Danio rerio cttnbp2 – cortactin binding protein 2 [ENSDARP00000091516]

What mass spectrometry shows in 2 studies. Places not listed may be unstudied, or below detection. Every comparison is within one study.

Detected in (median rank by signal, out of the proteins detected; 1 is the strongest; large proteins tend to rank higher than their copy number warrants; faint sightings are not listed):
* atrium | rank 2400 of 5300 (1 study)
* ventricle | rank 2500 of 5000 (1 study)
* embryo | rank 3200 of 7700 (1 study)